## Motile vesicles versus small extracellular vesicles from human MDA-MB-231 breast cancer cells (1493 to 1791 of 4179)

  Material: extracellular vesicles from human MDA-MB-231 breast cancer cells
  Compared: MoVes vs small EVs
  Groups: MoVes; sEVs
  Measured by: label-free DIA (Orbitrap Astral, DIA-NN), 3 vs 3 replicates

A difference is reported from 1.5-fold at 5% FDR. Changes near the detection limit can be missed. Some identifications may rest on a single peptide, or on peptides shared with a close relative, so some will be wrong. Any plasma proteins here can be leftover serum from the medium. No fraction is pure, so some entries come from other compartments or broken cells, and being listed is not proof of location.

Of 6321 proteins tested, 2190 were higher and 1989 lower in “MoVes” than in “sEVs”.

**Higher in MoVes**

| Symbol | Protein id | Factor |
| --- | --- | --- |
| YARS2 | Q9Y2Z4 | 15× |
| NDUFAF5 | Q5TEU4 | 15× |
| HSD17B8 | Q92506 | 15× |
| L2HGDH | Q9H9P8 | 15× |
| FECH | P22830 | 15× |
| SYVN1 | Q86TM6 | 15× |
| ACAT1 | P24752 | 15× |
| NEMP1 | O14524 | 15× |
| DERL1 | Q9BUN8 | 15× |
| CYBC1 | Q9BQA9 | 14× |
| SELENOF | O60613 | 14× |
| PPOX | P50336 | 14× |
| NDUFAF6 | Q330K2 | 14× |
| CLN8 | Q9UBY8 | 14× |
| PTGES2 | Q9H7Z7 | 14× |
| TLCD4 | Q96MV1 | 14× |
| DHRS7 | Q9Y394 | 14× |
| PTGR3 | Q8N4Q0 | 14× |
| PRXL2A | Q9BRX8 | 14× |
| MRPS14 | O60783 | 14× |
| TMEM97 | Q5BJF2 | 14× |
| LACTB2 | Q53H82 | 14× |
| OXSM | Q9NWU1 | 14× |
| MT-ND1 | P03886 | 14× |
| TCTN1 | Q2MV58 | 14× |
| GPAM | Q9HCL2 | 14× |
| RDH13 | Q8NBN7 | 14× |
| LEMD2 | Q8NC56 | 14× |
| FUNDC2 | Q9BWH2 | 14× |
| LCLAT1 | Q6UWP7 | 14× |
| COQ5 | Q5HYK3 | 14× |
| DARS2 | Q6PI48 | 14× |
| VEZT | Q9HBM0 | 14× |
| NENF | Q9UMX5 | 14× |
| ACADM | P11310 | 14× |
| ITPR3 | Q14573 | 13× |
| CDIPT | O14735 | 13× |
| POGLUT3 | Q7Z4H8 | 13× |
| DIPK1A | Q5T7M9 | 13× |
| DECR1 | Q16698 | 13× |
| MCCC1 | Q96RQ3 | 13× |
| EMC8 | O43402 | 13× |
| GTPBP8 | Q8N3Z3 | 13× |
| EDEM3 | Q9BZQ6 | 13× |
| POMK | Q9H5K3 | 13× |
| PC | P11498 | 13× |
| TYSND1 | Q2T9J0 | 13× |
| POMT1 | Q9Y6A1 | 13× |
| ACO2 | Q99798 | 13× |
| PDP1 | Q9P0J1 | 13× |
| IARS2 | Q9NSE4 | 13× |
| HAX1 | O00165 | 13× |
| ERGIC1 | Q969X5 | 13× |
| POGLUT1 | Q8NBL1 | 13× |
| DPM1 | O60762 | 13× |
| GFM2 | Q969S9 | 13× |
| FDFT1 | P37268 | 12× |
| ALG2 | Q9H553 | 12× |
| TFB2M | Q9H5Q4 | 12× |
| SLC35A3 | Q9Y2D2 | 12× |
| TWNK | Q96RR1 | 12× |
| VMA21 | Q3ZAQ7 | 12× |
| DHTKD1 | Q96HY7 | 12× |
| DNAJB11 | Q9UBS4 | 12× |
| GXYLT1 | Q4G148 | 12× |
| QRSL1 | Q9H0R6 | 12× |
| EDEM1 | Q92611 | 12× |
| CBR4 | Q8N4T8 | 12× |
| LMAN2L | Q9H0V9 | 12× |
| ALKBH7 | Q9BT30 | 12× |
| NUDT9 | Q9BW91 | 12× |
| PITRM1 | Q5JRX3 | 12× |
| DNAJC3 | Q13217 | 12× |
| GUF1 | Q8N442 | 12× |
| MIA3 | Q5JRA6 | 12× |
| PDK3 | Q15120 | 12× |
| HACL1 | Q9UJ83 | 12× |
| HS2ST1 | Q7LGA3 | 12× |
| OXCT1 | P55809 | 12× |
| PIGW | Q7Z7B1 | 12× |
| DHRS7B | Q6IAN0 | 12× |
| TK2 | O00142 | 12× |
| IDH3B | O43837 | 12× |
| ALG1 | Q9BT22 | 11× |
| TAPT1 | Q6NXT6 | 11× |
| XXYLT1 | Q8NBI6 | 11× |
| CPT2 | P23786 | 11× |
| FAM20B | O75063 | 11× |
| OTULINL | Q9NUU6 | 11× |
| DNAJB14 | Q8TBM8 | 11× |
| TMEM259 | Q4ZIN3 | 11× |
| GCDH | Q92947 | 11× |
| PARS2 | Q7L3T8 | 11× |
| SLC33A1 | O00400 | 11× |
| ALDH3A2 | P51648 | 11× |
| OSGEPL1 | Q9H4B0 | 11× |
| FARS2 | O95363 | 11× |
| COQ8A | Q8NI60 | 11× |
| DNAJC16 | Q9Y2G8 | 11× |
| ALDH6A1 | Q02252 | 11× |
| ACADSB | P45954 | 11× |
| SPTLC2 | O15270 | 11× |
| FITM2 | Q8N6M3 | 11× |
| FADS2 | O95864 | 11× |
| HSDL2 | Q6YN16 | 11× |
| EMC9 | Q9Y3B6 | 11× |
| ABHD12 | Q8N2K0 | 11× |
| ETFB | P38117 | 11× |
| TMED1 | Q13445 | 11× |
| NUDT8 | Q8WV74 | 11× |
| IBA57 | Q5T440 | 11× |
| SARS2 | Q9NP81 | 10× |
| NIPSNAP2 | O75323 | 10× |
| NPRL3 | Q12980 | 10× |
| UGGT1 | Q9NYU2 | 10× |
| ADPRS | Q9NX46 | 10× |
| IVD | P26440 | 10× |
| KIF23 | Q02241 | 10× |
| ALDH5A1 | P51649 | 10× |
| PREB | Q9HCU5 | 10× |
| HLA-H | P01893 | 10× |
| PBXIP1 | Q96AQ6 | 10× |
| HK1 | P19367 | 10× |
| PDPR | Q8NCN5 | 10× |
| MRPL40 | Q9NQ50 | 10× |
| ANGEL2 | Q5VTE6 | 10× |
| MARCHF5 | Q9NX47 | 10× |
| MRPL33 | O75394 | 10× |
| MAN2A1 | Q16706 | 10× |
| ALG13 | Q9NP73 | 10× |
| OAT | P04181 | 10× |
| ACTN4 | O43707 | 10× |
| QPCTL | Q9NXS2 | 10× |
| HSP90B2P | Q58FF3 | 10× |
| NDC1 | Q9BTX1 | 10× |
| OS9 | Q13438 | 9.9× |
| DGUOK | Q16854 | 9.9× |
| PDHA1 | P08559 | 9.9× |
| TPST2 | O60704 | 9.9× |
| C6orf120 | Q7Z4R8 | 9.9× |
| PLOD3 | O60568 | 9.8× |
| TEX264 | Q9Y6I9 | 9.8× |
| ATF6B | Q99941 | 9.8× |
| GUK1 | Q16774 | 9.8× |
| P4HA1 | P13674 | 9.8× |
| GFM1 | Q96RP9 | 9.8× |
| VARS2 | Q5ST30 | 9.8× |
| GGCX | P38435 | 9.7× |
| SLC25A44 | Q96H78 | 9.7× |
| PRELID2 | Q8N945 | 9.6× |

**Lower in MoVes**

| Gene name | Protein id | Factor |
| --- | --- | --- |
| SMC1A | Q14683 | 3.3× |
| CENPB | P07199 | 3.3× |
| HNRNPAB | Q99729 | 3.3× |
| ADGRG1 | Q9Y653 | 3.3× |
| VPS4A | Q9UN37 | 3.3× |
| BOP1 | Q14137 | 3.3× |
| SEMA6B | Q9H3T3 | 3.3× |
| ERCC3 | P19447 | 3.3× |
| SARS1 | P49591 | 3.3× |
| GMPS | P49915 | 3.3× |
| PUM3 | Q15397 | 3.3× |
| COL8A1 | P27658 | 3.3× |
| SDC1 | P18827 | 3.3× |
| HSPB1 | P04792 | 3.3× |
| BMP1 | P13497 | 3.3× |
| CEP55 | Q53EZ4 | 3.3× |
| PAPSS1 | O43252 | 3.2× |
| MON1B | Q7L1V2 | 3.2× |
| EFTUD2 | Q15029 | 3.2× |
| XAB2 | Q9HCS7 | 3.2× |
| WASF2 | Q9Y6W5 | 3.2× |
| EVI2A | P22794 | 3.2× |
| NTN4 | Q9HB63 | 3.2× |
| EIF3A | Q14152 | 3.2× |
| NECTIN3 | Q9NQS3 | 3.2× |
| WASH3P | C4AMC7 | 3.2× |
| POLR2B | P30876 | 3.2× |
| PHKA1 | P46020 | 3.2× |
| TULP3 | O75386 | 3.2× |
| WDR73 | Q6P4I2 | 3.2× |
| FBXO45 | P0C2W1 | 3.2× |
| SLC49A4 | Q96SL1 | 3.2× |
| DKC1 | O60832 | 3.2× |
| RBM28 | Q9NW13 | 3.2× |
| ACVR1B | P36896 | 3.2× |
| NOTCH2 | Q04721 | 3.2× |
| SLC26A11 | Q86WA9 | 3.2× |
| STARD3NL | O95772 | 3.2× |
| RNF24 | Q9Y225 | 3.2× |
| CHMP5 | Q9NZZ3 | 3.2× |
| MOCOS | Q96EN8 | 3.2× |
| MARCHF3 | Q86UD3 | 3.2× |
| TNXB | P22105 | 3.2× |
| SNW1 | Q13573 | 3.2× |
| CLCN6 | P51797 | 3.2× |
| USP39 | Q53GS9 | 3.2× |
| SART3 | Q15020 | 3.2× |
| PSPC1 | Q8WXF1 | 3.2× |
| ZDHHC1 | Q8WTX9 | 3.2× |
| RANBP2 | P49792 | 3.2× |
| DDX23 | Q9BUQ8 | 3.1× |
| TCERG1 | O14776 | 3.1× |
| RAB33B | Q9H082 | 3.1× |
| LIG4 | P49917 | 3.1× |
| EXOSC6 | Q5RKV6 | 3.1× |
| GYS1 | P13807 | 3.1× |
| HGSNAT | Q68CP4 | 3.1× |
| AHR | P35869 | 3.1× |
| SNX18 | Q96RF0 | 3.1× |
| PNKP | Q96T60 | 3.1× |
| RAB20 | Q9NX57 | 3.1× |
| RBM39 | Q14498 | 3.1× |
| BRAP | Q7Z569 | 3.1× |
| FUS | P35637 | 3.1× |
| RPL36A | P83881 | 3.1× |
| TBCEL | Q5QJ74 | 3.1× |
| SUPT6H | Q7KZ85 | 3.1× |
| API5 | Q9BZZ5 | 3.1× |
| DTX2 | Q86UW9 | 3.1× |
| EHD4 | Q9H223 | 3.1× |
| PKP4 | Q99569 | 3.1× |
| RACK1 | P63244 | 3.1× |
| TNK2 | Q07912 | 3.1× |
| DYNC1LI1 | Q9Y6G9 | 3.1× |
| HMGB3 | O15347 | 3.1× |
| PEF1 | Q9UBV8 | 3.1× |
| STX12 | Q86Y82 | 3.1× |
| SHMT1 | P34896 | 3.1× |
| CMKLR2 | P46091 | 3.1× |
| DHX8 | Q14562 | 3.1× |
| WDR36 | Q8NI36 | 3.1× |
| DDX18 | Q9NVP1 | 3.1× |
| LAMTOR3 | Q9UHA4 | 3.1× |
| IFNGR2 | P38484 | 3.1× |
| BNIP3L | O60238 | 3.1× |
| SNRPA1 | P09661 | 3.1× |
| VAMP8 | Q9BV40 | 3.1× |
| BMPR1A | P36894 | 3.1× |
| TNFRSF1A | P19438 | 3.1× |
| ABHD17A | Q96GS6 | 3.1× |
| RPL5 | P46777 | 3× |
| METTL14 | Q9HCE5 | 3× |
| COG7 | P83436 | 3× |
| ROR1 | Q01973 | 3× |
| RECQL | P46063 | 3× |
| ZMYM1 | Q5SVZ6 | 3× |
| BNIP3 | Q12983 | 3× |
| EIF3D | O15371 | 3× |
| SLC16A2 | P36021 | 3× |
| SEC31A | O94979 | 3× |
| LAPTM4A | Q15012 | 3× |
| MED27 | Q6P2C8 | 3× |
| SRP68 | Q9UHB9 | 3× |
| HNRNPH1 | P31943 | 3× |
| DLGAP4 | Q9Y2H0 | 3× |
| EIF1AD | Q8N9N8 | 3× |
| ISY1 | Q9ULR0 | 3× |
| DDX20 | Q9UHI6 | 3× |
| NRP1 | O14786 | 3× |
| SIRT6 | Q8N6T7 | 3× |
| SLC8B1 | Q6J4K2 | 3× |
| ZDHHC5 | Q9C0B5 | 3× |
| SLC39A10 | Q9ULF5 | 3× |
| CUX1 | Q13948 | 3× |
| ATRX | P46100 | 3× |
| MARCKS | P29966 | 3× |
| INTS2 | Q9H0H0 | 3× |
| MICAL1 | Q8TDZ2 | 3× |
| UBAP1 | Q9NZ09 | 3× |
| TUBB1 | Q9H4B7 | 3× |
| SLIT2 | O94813 | 3× |
| SDC2 | P34741 | 3× |
| DNAJB4 | Q9UDY4 | 3× |
| GFUS | Q13630 | 3× |
| RUVBL2 | Q9Y230 | 3× |
| RBBP4 | Q09028 | 2.9× |
| IRF2BPL | Q9H1B7 | 2.9× |
| AHCTF1 | Q8WYP5 | 2.9× |
| FAM98B | Q52LJ0 | 2.9× |
| DSG2 | Q14126 | 2.9× |
| MFSD8 | Q8NHS3 | 2.9× |
| DDX39B | Q13838 | 2.9× |
| DYNC1H1 | Q14204 | 2.9× |
| TASOR | Q9UK61 | 2.9× |
| TARDBP | Q13148 | 2.9× |
| CD63 | P08962 | 2.9× |
| MVP | Q14764 | 2.9× |
| LTBP4 | Q8N2S1 | 2.9× |
| MTREX | P42285 | 2.9× |
| SF3B6 | Q9Y3B4 | 2.9× |
| CP | P00450 | 2.9× |
| MKI67 | P46013 | 2.9× |
| INTS4 | Q96HW7 | 2.9× |
| HERC1 | Q15751 | 2.9× |
| HNRNPLL | Q8WVV9 | 2.9× |
| GABPA | Q06546 | 2.9× |
| TOLLIP | Q9H0E2 | 2.9× |
| TRIM13 | O60858 | 2.9× |
| HNRNPD | Q14103 | 2.9× |